Human U937 promonocytic cells treated with the glutamine antagonist DON plus prostratin, compared with untreated cells (1 to 199 of 1196)

U937 is a human promonocytic cell line and the uninfected parent of U1, a cell model of latent HIV-1 infection. 6-diazo-5-oxo-L-norleucine (DON) is a glutamine analogue that inhibits glutamine-using enzymes such as glutaminase, so it blocks glutaminolysis. Prostratin activates protein kinase C and is used to reverse HIV latency. Here cells received DON for 48 h, with prostratin added for the final 24 h, and were compared with untreated cells.

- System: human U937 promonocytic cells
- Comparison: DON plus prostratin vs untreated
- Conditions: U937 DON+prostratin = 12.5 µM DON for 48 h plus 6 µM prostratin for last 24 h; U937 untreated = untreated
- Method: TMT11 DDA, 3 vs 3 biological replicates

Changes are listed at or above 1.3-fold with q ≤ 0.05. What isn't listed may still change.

Of 6453 proteins compared, 566 were higher and 630 lower in “U937 DON+prostratin” than in “U937 untreated”.

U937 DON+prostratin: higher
- ATF3 Cyclic AMP-dependent transcription factor ATF-3	3.4x, 3/3 agree, q=0.0001
- JUN Transcription factor Jun	3.3x, 3/3 agree, q=0.02
- PLIN2 Perilipin-2	3.1x, 3/3 agree, q=1e-05
- ABHD3 Phospholipase ABHD3	3.1x, 3/3 agree, q=5e-05
- NCF1 Neutrophil cytosol factor 1	2.5x, 2/2 agree, q=0.002
- TPSAB1 Tryptase alpha/beta-1	2.5x, 3/3 agree, q=0.0002
- SGO1 Shugoshin 1	2.5x, 2/2 agree, q=0.007
- NAB2 NGFI-A-binding protein 2	2.3x, 3/3 agree, q=8e-05
- CKAP2 Cytoskeleton-associated protein 2	2.2x, 3/3 agree, q=0.0002
- H3-7 Histone H3-7	2.1x, 3/3 agree, q=0.0007
- CDKN2B Cyclin-dependent kinase 4 inhibitor B	2.1x, 3/3 agree, q=0.001
- NCF1C Putative neutrophil cytosol factor 1C	2x, 3/3 agree, q=0.002
- BCAP29 B-cell receptor-associated protein 29	2x, 3/3 agree, q=9e-05
- SQSTM1 Sequestosome-1	2x, 3/3 agree, q=2e-05
- MUTYH Adenine DNA glycosylase	2x, 3/3 agree, q=0.002
- GPX1 Glutathione peroxidase 1	2x, 3/3 agree, q=2e-05
- SOD2 Superoxide dismutase [Mn], mitochondrial	2x, 3/3 agree, q=0.0007
- BTN2A1 Butyrophilin subfamily 2 member A1	2x, 3/3 agree, q=0.0002
- NRP1 Neuropilin-1	2x, 3/3 agree, q=0.001
- MT-CO2 Cytochrome c oxidase subunit 2	2x, 3/3 agree, q=0.0001
- ZDHHC17 Palmitoyltransferase ZDHHC17	1.9x, 3/3 agree, q=0.01
- FSD1L FSD1-like protein	1.9x, 3/3 agree, q=0.001
- ZNF512 Zinc finger protein 512	1.9x, 3/3 agree, q=0.0001
- TFAM Transcription factor A, mitochondrial	1.9x, 3/3 agree, q=4e-05
- ITGAX Integrin alpha-X	1.9x, 2/2 agree, q=0.006
- ADGRA2 Adhesion G protein-coupled receptor A2	1.9x, 3/3 agree, q=0.004
- FCAR Immunoglobulin alpha Fc receptor	1.9x, 3/3 agree, q=0.001
- KIR3DX1 Putative killer cell immunoglobulin-like receptor-like protein KIR3DX1	1.9x, 3/3 agree, q=0.001
- H1-0 Histone H1.0	1.9x, 3/3 agree, q=0.0003
- FOSL2 Fos-related antigen 2	1.8x, 3/3 agree, q=7e-05
- CPNE4 Copine-4	1.8x, 3/3 agree, q=0.005
- CSGALNACT2 Chondroitin sulfate N-acetylgalactosaminyltransferase 2	1.8x, 3/3 agree, q=0.002
- MACROH2A1 Core histone macro-H2A.1	1.8x, 3/3 agree, q=0.0001
- PLEKHF1 Pleckstrin homology domain-containing family F member 1	1.8x, 3/3 agree, q=0.003
- HECTD4 Probable E3 ubiquitin-protein ligase HECTD4	1.8x, 3/3 agree, q=0.009
- TOP1 DNA topoisomerase 1	1.8x, 3/3 agree, q=7e-05
- DHFR Dihydrofolate reductase	1.8x, 3/3 agree, q=3e-05
- PIGO GPI ethanolamine phosphate transferase 3, catalytic subunit	1.8x, 2/2 agree, q=0.01
- IFI35 Interferon-induced 35 kDa protein	1.8x, 3/3 agree, q=0.0007
- RRN3 RNA polymerase I-specific transcription initiation factor RRN3	1.8x, 3/3 agree, q=0.0009
- CYBRD1 Plasma membrane ascorbate-dependent reductase CYBRD1	1.8x, 2/2 agree, q=0.02
- JUNB Transcription factor JunB	1.8x, 3/3 agree, q=0.0001
- DERL1 Derlin-1	1.8x, 2/2 agree, q=0.03
- LRRC58 Leucine-rich repeat-containing protein 58	1.8x, 3/3 agree, q=0.0002
- GPX4 Phospholipid hydroperoxide glutathione peroxidase GPX4	1.8x, 3/3 agree, q=5e-05
- BANF1 Barrier-to-autointegration factor	1.7x, 3/3 agree, q=4e-05
- ABHD17C Alpha/beta hydrolase domain-containing protein 17C	1.7x, 3/3 agree, q=0.01
- RAP2B Ras-related protein Rap-2b	1.7x, 3/3 agree, q=9e-05
- SCO2 Protein SCO2 homolog, mitochondrial	1.7x, 3/3 agree, q=0.03
- ALOX5AP Arachidonate 5-lipoxygenase-activating protein	1.7x, 3/3 agree, q=0.0003
- CALCOCO1 Calcium-binding and coiled-coil domain-containing protein 1	1.7x, 3/3 agree, q=0.0006
- ABHD12 Lysophosphatidylserine lipase ABHD12	1.7x, 3/3 agree, q=9e-05
- SELENOH Selenoprotein H	1.7x, 3/3 agree, q=6e-05
- CBX8 Chromobox protein homolog 8	1.7x, 3/3 agree, q=0.002
- NEMP1 Nuclear envelope integral membrane protein 1	1.7x, 3/3 agree, q=0.0006
- DONSON Protein downstream neighbor of Son	1.7x, 2/2 agree, q=0.02
- DDOST Dolichyl-diphosphooligosaccharide--protein glycosyltransferase 48 kDa subunit	1.7x, 3/3 agree, q=4e-05
- DNAH9 Dynein axonemal heavy chain 9	1.7x, 3/3 agree, q=0.0002
- TOP2A DNA topoisomerase 2-alpha	1.7x, 3/3 agree, q=0.0004
- PRAF2 PRA1 family protein 2	1.7x, 3/3 agree, q=0.0005
- XPC DNA repair protein complementing XP-C cells	1.7x, 3/3 agree, q=0.002
- MARK3 MAP/microtubule affinity-regulating kinase 3	1.7x, 3/3 agree, q=0.003
- VIM Vimentin	1.7x, 3/3 agree, q=0.0002
- MYO1D Unconventional myosin-Id	1.7x, 3/3 agree, q=0.004
- MT1L Metallothionein-1L	1.7x, 3/3 agree, q=0.01
- PLEKHO2 Pleckstrin homology domain-containing family O member 2	1.7x, 3/3 agree, q=0.0002
- NCEH1 Neutral cholesterol ester hydrolase 1	1.7x, 3/3 agree, q=6e-05
- RDH10 Retinol dehydrogenase 10	1.7x, 3/3 agree, q=0.0008
- METTL18 Histidine protein methyltransferase 1 homolog	1.7x, 3/3 agree, q=0.0007
- TNFAIP3 Tumor necrosis factor alpha-induced protein 3	1.7x, 2/2 agree, q=0.004
- TRIM59 Tripartite motif-containing protein 59	1.7x, 3/3 agree, q=0.0003
- CLGN Calmegin	1.7x, 3/3 agree, q=0.01
- NMI N-myc-interactor	1.7x, 3/3 agree, q=6e-05
- KIF18B Kinesin-like protein KIF18B	1.7x, 3/3 agree, q=0.0009
- CYP2S1 Cytochrome P450 2S1	1.7x, 3/3 agree, q=0.0008
- SUV39H2 Histone-lysine N-methyltransferase SUV39H2	1.7x, 3/3 agree, q=0.006
- HACD4 Very-long-chain (3R)-3-hydroxyacyl-CoA dehydratase 4	1.6x, 3/3 agree, q=0.001
- HINT2 Adenosine 5'-monophosphoramidase HINT2	1.6x, 3/3 agree, q=5e-05
- HP1BP3 Heterochromatin protein 1-binding protein 3	1.6x, 3/3 agree, q=0.0002
- BAZ1B Tyrosine-protein kinase BAZ1B	1.6x, 3/3 agree, q=0.0005
- RAB7B Ras-related protein Rab-7b	1.6x, 3/3 agree, q=0.001
- CDYL2 Chromodomain Y-like protein 2	1.6x, 3/3 agree, q=0.002
- APMAP Adipocyte plasma membrane-associated protein	1.6x, 3/3 agree, q=0.0002
- RPN2 Dolichyl-diphosphooligosaccharide--protein glycosyltransferase subunit 2	1.6x, 3/3 agree, q=0.0002
- ALG11 GDP-Man:Man(3)GlcNAc(2)-PP-Dol alpha-1,2-mannosyltransferase	1.6x, 3/3 agree, q=0.01
- RAP2C Ras-related protein Rap-2c	1.6x, 3/3 agree, q=0.001
- MYO1G Unconventional myosin-Ig	1.6x, 3/3 agree, q=4e-05
- ALG9 Alpha-1,2-mannosyltransferase ALG9	1.6x, 3/3 agree, q=0.001
- PGRMC1 Membrane-associated progesterone receptor component 1	1.6x, 3/3 agree, q=0.0002
- DECR1 2,4-dienoyl-CoA reductase [(3E)-enoyl-CoA-producing], mitochondrial	1.6x, 3/3 agree, q=6e-05
- TMEM43 Transmembrane protein 43	1.6x, 3/3 agree, q=0.0007
- TGFBR1 TGF-beta receptor type-1	1.6x, 3/3 agree, q=0.002
- H1-5 Histone H1.5	1.6x, 3/3 agree, q=0.002
- IFI16 Gamma-interferon-inducible protein 16	1.6x, 3/3 agree, q=9e-05
- CYP20A1 Cytochrome P450 20A1	1.6x, 3/3 agree, q=0.0004
- ABHD10 Palmitoyl-protein thioesterase ABHD10, mitochondrial	1.6x, 3/3 agree, q=6e-05
- PGPEP1 Pyroglutamyl-peptidase 1	1.6x, 3/3 agree, q=0.008
- DPCD Protein DPCD	1.6x, 2/2 agree, q=0.03
- GPAA1 GPI-anchor transamidase component GPAA1	1.6x, 3/3 agree, q=0.0006

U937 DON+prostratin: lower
- FAU Ubiquitin-like FUBI-ribosomal protein eS30 fusion protein	4.5x, 3/3 agree, q=3e-05
- MEX3C RNA-binding E3 ubiquitin-protein ligase MEX3C	4.2x, 2/2 agree, q=0.0005
- SERF2 Small EDRK-rich factor 2	3.6x, 3/3 agree, q=2e-05
- BST2 Bone marrow stromal antigen 2	3.5x, 3/3 agree, q=2e-05
- CUEDC2 CUE domain-containing protein 2	3.4x, 3/3 agree, q=8e-05
- LTV1 Protein LTV1 homolog	3.3x, 3/3 agree, q=6e-06
- ZFAND6 AN1-type zinc finger protein 6	3.1x, 3/3 agree, q=2e-05
- LLPH Protein LLP homolog	3.1x, 3/3 agree, q=2e-05
- SCD Stearoyl-CoA desaturase	3.1x, 3/3 agree, q=1e-05
- PDCD4 Programmed cell death protein 4	3x, 3/3 agree, q=6e-06
- RPL36A Large ribosomal subunit protein eL42	2.9x, 3/3 agree, q=6e-06
- ZNF706 Zinc finger protein 706	2.7x, 3/3 agree, q=0.0003
- RSL1D1 Ribosomal L1 domain-containing protein 1	2.7x, 3/3 agree, q=6e-06
- FADS2 Acyl-CoA 6-desaturase	2.7x, 3/3 agree, q=4e-05
- PJA2 E3 ubiquitin-protein ligase Praja-2	2.6x, 3/3 agree, q=0.0001
- RNF181 E3 ubiquitin-protein ligase RNF181	2.6x, 3/3 agree, q=2e-05
- NSA2 Ribosome biogenesis protein NSA2 homolog	2.6x, 3/3 agree, q=1e-05
- EBNA1BP2 Probable rRNA-processing protein EBP2	2.6x, 3/3 agree, q=2e-05
- OBI1 ORC ubiquitin ligase 1	2.5x, 3/3 agree, q=0.0002
- NOL7 U3 small nucleolar RNA-associated protein NOL7	2.5x, 3/3 agree, q=2e-05
- PTMA Prothymosin alpha	2.5x, 3/3 agree, q=6e-05
- TIMM8B Mitochondrial import inner membrane translocase subunit Tim8 B	2.4x, 3/3 agree, q=2e-05
- PAIP2 Polyadenylate-binding protein-interacting protein 2	2.4x, 3/3 agree, q=1e-05
- HAUS8 HAUS augmin-like complex subunit 8	2.3x, 3/3 agree, q=7e-05
- PROCR Endothelial protein C receptor	2.3x, 3/3 agree, q=0.0006
- CLEC11A C-type lectin domain family 11 member A	2.3x, 2/2 agree, q=0.0003
- BRIX1 Ribosome biogenesis protein BRX1 homolog	2.3x, 3/3 agree, q=1e-05
- SLC16A1 Monocarboxylate transporter 1	2.3x, 3/3 agree, q=1e-05
- GNL3 Guanine nucleotide-binding protein-like 3	2.2x, 3/3 agree, q=2e-05
- RIOK2 Serine/threonine-protein kinase RIO2	2.2x, 3/3 agree, q=0.0003
- EEF2K Eukaryotic elongation factor 2 kinase	2.2x, 3/3 agree, q=0.0001
- IVNS1ABP Influenza virus NS1A-binding protein	2.2x, 3/3 agree, q=0.0001
- MPHOSPH10 U3 small nucleolar ribonucleoprotein protein MPP10	2.2x, 3/3 agree, q=1e-05
- LRPAP1 Alpha-2-macroglobulin receptor-associated protein	2.2x, 3/3 agree, q=8e-06
- DDX27 Probable ATP-dependent RNA helicase DDX27	2.2x, 3/3 agree, q=1e-05
- NOP16 Nucleolar protein 16	2.2x, 3/3 agree, q=1e-05
- SLC1A5 Neutral amino acid transporter B(0)	2.2x, 3/3 agree, q=1e-05
- SURF6 Surfeit locus protein 6	2.2x, 3/3 agree, q=9e-05
- JPT1 Jupiter microtubule associated homolog 1	2.2x, 3/3 agree, q=1e-05
- HMGCS1 Hydroxymethylglutaryl-CoA synthase, cytoplasmic	2.2x, 3/3 agree, q=9e-06
- NOL12 Nucleolar protein 12	2.2x, 3/3 agree, q=0.001
- RPL37 Large ribosomal subunit protein eL37	2.2x, 3/3 agree, q=0.0003
- UTP14A U3 small nucleolar RNA-associated protein 14 homolog A	2.2x, 3/3 agree, q=3e-05
- TFAP4 Transcription factor AP-4	2.1x, 3/3 agree, q=0.0003
- HLTF Helicase-like transcription factor	2.1x, 3/3 agree, q=2e-05
- PNO1 RNA-binding protein PNO1	2.1x, 3/3 agree, q=2e-05
- IGFBP2 Insulin-like growth factor-binding protein 2	2.1x, 3/3 agree, q=0.0004
- BMS1 Ribosome biogenesis protein BMS1 homolog	2.1x, 3/3 agree, q=0.0001
- LIX1L LIX1-like protein	2.1x, 2/2 agree, q=0.001
- BYSL Bystin	2.1x, 3/3 agree, q=1e-05
- UTP3 Something about silencing protein 10	2.1x, 3/3 agree, q=3e-05
- MID1IP1 Mid1-interacting protein 1	2.1x, 3/3 agree, q=0.002
- BTF3 Transcription factor BTF3	2.1x, 3/3 agree, q=1e-05
- ZNF106 Zinc finger protein 106	2.1x, 3/3 agree, q=0.002
- EIF4H Eukaryotic translation initiation factor 4H	2.1x, 3/3 agree, q=2e-05
- KIAA1143 Uncharacterized protein KIAA1143	2.1x, 3/3 agree, q=2e-05
- RRM1 Ribonucleoside-diphosphate reductase large subunit	2.1x, 3/3 agree, q=1e-05
- SSNA1 Microtubule nucleation factor SSNA1	2x, 3/3 agree, q=0.0002
- UTP6 U3 small nucleolar RNA-associated protein 6 homolog	2x, 3/3 agree, q=2e-05
- SLC1A4 Neutral amino acid transporter A	2x, 3/3 agree, q=6e-05
- SNX20 Sorting nexin-20	2x, 3/3 agree, q=0.0002
- FCF1 rRNA-processing protein FCF1 homolog	2x, 3/3 agree, q=0.0004
- HSBP1 Heat shock factor-binding protein 1	2x, 3/3 agree, q=0.0002
- TRANK1 TPR and ankyrin repeat-containing protein 1	2x, 2/2 agree, q=0.001
- REEP5 Receptor expression-enhancing protein 5	2x, 3/3 agree, q=3e-05
- RPL36AL Ribosomal protein eL42-like	2x, 3/3 agree, q=0.0003
- CD4 T-cell surface glycoprotein CD4	2x, 3/3 agree, q=0.001
- IREB2 Iron-responsive element-binding protein 2	2x, 3/3 agree, q=0.001
- RFLNB Refilin-B	2x, 3/3 agree, q=0.0005
- TCF3 Transcription factor E2-alpha	2x, 2/2 agree, q=0.008
- CST3 Cystatin-C	2x, 3/3 agree, q=0.001
- CCDC59 Thyroid transcription factor 1-associated protein 26	1.9x, 2/2 agree, q=0.0009
- RPL15 Large ribosomal subunit protein eL15	1.9x, 3/3 agree, q=6e-05
- NACA Nascent polypeptide-associated complex subunit alpha	1.9x, 3/3 agree, q=2e-05
- RNF220 E3 ubiquitin-protein ligase RNF220	1.9x, 3/3 agree, q=0.006
- TTK Dual specificity protein kinase TTK	1.9x, 3/3 agree, q=3e-05
- ZC4H2 Zinc finger C4H2 domain-containing protein	1.9x, 3/3 agree, q=0.0005
- IFNGR1 Interferon gamma receptor 1	1.9x, 3/3 agree, q=0.001
- ZCCHC9 Zinc finger CCHC domain-containing protein 9	1.9x, 3/3 agree, q=0.0007
- PIP5K1C Phosphatidylinositol 4-phosphate 5-kinase type-1 gamma	1.9x, 3/3 agree, q=0.0003
- RSL24D1 Probable ribosome biogenesis protein RLP24	1.9x, 3/3 agree, q=0.0001
- CSNK1E Casein kinase I isoform epsilon	1.9x, 2/2 agree, q=0.002
- BCOR BCL-6 corepressor	1.9x, 3/3 agree, q=0.0006
- USP36 Ubiquitin carboxyl-terminal hydrolase 36	1.9x, 3/3 agree, q=5e-05
- DDX54 ATP-dependent RNA helicase DDX54	1.9x, 3/3 agree, q=6e-05
- DNAJB6 DnaJ homolog subfamily B member 6	1.9x, 3/3 agree, q=0.0001
- UPF3A Regulator of nonsense transcripts 3A	1.9x, 2/2 agree, q=0.01
- RPF1 Ribosome production factor 1	1.9x, 3/3 agree, q=0.0004
- NOP14 Nucleolar protein 14	1.9x, 3/3 agree, q=5e-05
- LRPPRC Leucine-rich PPR motif-containing protein, mitochondrial	1.8x, 3/3 agree, q=2e-05
- MFSD1 Lysosomal dipeptide transporter MFSD1	1.8x, 3/3 agree, q=0.001
- PDAP1 28 kDa heat- and acid-stable phosphoprotein	1.8x, 3/3 agree, q=2e-05
- QSOX1 Sulfhydryl oxidase 1	1.8x, 3/3 agree, q=0.01
- IRF2BP2 Interferon regulatory factor 2-binding protein 2	1.8x, 3/3 agree, q=2e-05
- KIF26B Kinesin-like protein KIF26B	1.8x, 3/3 agree, q=0.0004
- MARCKS Myristoylated alanine-rich C-kinase substrate	1.8x, 3/3 agree, q=2e-05
- FAR2 Fatty acyl-CoA reductase 2	1.8x, 2/2 agree, q=0.01
- SDCCAG8 Serologically defined colon cancer antigen 8	1.8x, 3/3 agree, q=6e-05
- RRP36 Ribosomal RNA processing protein 36 homolog	1.8x, 3/3 agree, q=0.001
- FDFT1 Squalene synthase	1.8x, 3/3 agree, q=3e-05

Cells given both drugs have more of the stress-responsive transcription factors ATF3 and JUN, the autophagy receptor SQSTM1 and the antioxidant enzymes SOD2 and GPX1. They have less of several ribosome biogenesis factors (NSA2, BRIX1, GNL3, LTV1, RSL1D1) and of the fatty acid desaturases SCD and FADS2, which fits nutrient stress slowing growth. Much of this pattern also appears with DON alone, so it mainly reflects the block in glutamine metabolism rather than prostratin.